ALDH2 – Aldehyde dehydrogenase, mitochondrial, Equus caballus

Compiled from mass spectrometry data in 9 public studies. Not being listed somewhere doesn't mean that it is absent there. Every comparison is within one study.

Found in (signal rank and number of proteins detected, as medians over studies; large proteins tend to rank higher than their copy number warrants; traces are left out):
- right ventricle	#94 of 4600 (1 study)
- right atrium	#100 of 3900 (2 studies, 85 to 120)
- left ventricle	#110 of 3600 (2 studies, 86 to 130)
- left atrium	#120 of 3100 (3 studies, 96 to 120)
- superficial digital flexor tendon	#220 of 4600 (1 study)
- deep digital flexor tendon	#270 of 3900 (1 study)
- endometrium	#210 of 2000 (1 study)
- common digital extensor tendon	#300 of 3800 (1 study)
- dental pulp	#160 of 880 (1 study)
- sperm	#86 of 190 (2 studies, 59 to 110)
- articular cartilage	#450 of 3000 (1 study)